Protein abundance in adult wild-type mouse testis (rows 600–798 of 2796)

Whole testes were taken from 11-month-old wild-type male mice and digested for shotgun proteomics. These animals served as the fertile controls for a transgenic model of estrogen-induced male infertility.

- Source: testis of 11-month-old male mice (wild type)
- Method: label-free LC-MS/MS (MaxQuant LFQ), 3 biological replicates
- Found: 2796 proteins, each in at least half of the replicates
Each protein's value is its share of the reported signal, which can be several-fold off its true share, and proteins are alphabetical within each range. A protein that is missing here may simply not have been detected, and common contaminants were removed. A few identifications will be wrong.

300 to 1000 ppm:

- Acot7
- Actr3
- Clic1
- Copa
- Cox6a1
- Csrp1
- Dync1i2
- Eif2s1
- Hdac6
- Mtarc2
- Mycbp
- Nucb1
- Phb2
- Qars1
- Rhoa
- Rpl17
- Syncrip
- Ube2v2
- Vta1

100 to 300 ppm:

- Acox3
- Acsf2
- Actl6a
- Actn1
- Adprh
- Adsl
- Ahsa1
- Ak2
- Akr7a2
- Anxa6
- Ap1m1
- Atp5po
- Atp6v1b2
- Atxn2l
- Banf1
- Bzw1
- C1qbp
- Cacybp
- Capza2
- Carhsp1
- Cdc42
- Cenpv
- Cfl2
- Ckap4
- Copb2
- Cops5
- Cops6
- Csnk2a1
- Csnk2a2
- Csnk2b
- Ctsb
- Cttn
- Cyc1
- Dcn
- Dctn1
- Ddah1
- Ddx17
- Ddx39a
- Ddx6
- Dhx15
- Dlst
- Dnah17
- Dnah8
- Dpysl5
- Dr1
- Dynlt1
- Eif2s3y
- Eif3c
- Eif3f
- Eif3i
- Eif3l
- Eif4a3
- Eif4e
- Eif4g1
- Eif4g3
- Eif4h
- Eif5
- Elob
- Erp29
- Etf1
- Fabp5
- Fdxr
- Fh
- Fkbp1a
- Gars1
- Gm2a
- Gnb1
- Got2
- Gps1
- Gpt2
- Grhpr
- Gsn
- Gsta2
- Gstk1
- Gstt3
- H1-1
- Hnrnpc
- Hnrnpll
- Hnrnpul1
- Hprt1
- Hsd17b10
- Iars1
- Iars2
- Ift140
- Ilf2
- Khdrbs1
- Kpna4
- Lars1
- Lmna
- Lonp1
- Lrpprc
- Lrrc46
- Lyar
- Lypd4
- Mapk1
- Mars1
- Meig1
- Mfap4
- Msn
- Myef2
- Naca
- Nae1
- Napa
- Nme1
- Nt5c2
- Oat
- Ola1
- Pafah1b3
- Parp1
- Pbp2
- Pcbp3
- Pdcd5
- Pdhx
- Pdia5
- Pgls
- Plaa
- Ppa2
- Ppm1g
- Ppp1r2
- Prkar2a
- Prkcsh
- Prps1
- Psmb2
- Psmc4
- Psmd4
- Psmd8
- Psme1
- Ptma
- Pygb
- Rab10
- Rab14
- Rab18
- Rab7a
- Rpl11
- Rpl13
- Rpl15
- Rpl18
- Rpl23
- Rpl23a
- Rpl31
- Rpl5
- Rps12
- Rps16
- Rps20
- RTRAF
- Sars1
- Sec23ip
- Septin7
- Sf3b1
- Slc25a4
- Slmap
- Snd1
- Srsf2
- Ssb
- Stk39
- Strap
- Stx12
- Suclg2
- Tekt4
- Tktl2
- Tomm70
- Tpm3
- Tra2b
- Trap1
- Tsc22d1
- Tsks
- Tsnax
- Txndc5
- Uba3
- Ube2d3
- Ube2m
- Ubr4
- Upf1
- Uqcrb
- Uqcrfs1
- Usp4
- Vat1
- Vps13a
- Wdr62
- Zpbp